# Choloylglycine hydrolase family protein (FTN_0765), Francisella tularensis

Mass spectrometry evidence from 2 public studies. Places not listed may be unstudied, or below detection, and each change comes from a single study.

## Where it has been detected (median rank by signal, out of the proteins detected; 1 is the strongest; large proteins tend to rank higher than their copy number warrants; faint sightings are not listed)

• cultured cells — no. 370 of 1300 (1 study)

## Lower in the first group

• lpxD1 null mutant vs wild type, both at 18 °C [membrane-enriched fraction of Francisella tularensis subsp. novicida U112 cultures]: 1.8x (n=3)
• lpxD1 null mutant vs wild type, both at 21 °C [membrane-enriched fraction of Francisella tularensis subsp. novicida U112 cultures]: 2.4x (n=3)
• lpxD1 null mutant vs wild type, both at 25 °C [membrane-enriched fraction of Francisella tularensis subsp. novicida U112 cultures]: 1.9x (n=3)